**Rattus norvegicus Gfra2 (GDNF family receptor alpha-2)**

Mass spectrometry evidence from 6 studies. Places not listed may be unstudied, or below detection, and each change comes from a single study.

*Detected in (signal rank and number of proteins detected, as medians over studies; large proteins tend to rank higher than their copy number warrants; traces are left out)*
• medial prefrontal cortex; #1600 of 4500 (1 study)
• nucleus accumbens; #2200 of 5900 (2 studies, 1700 to 2800)
• hippocampus; #3800 of 8500 (2 studies, 2900 to 4600)
• frontal cortex; #3400 of 5800 (2 studies, 3000 to 3800)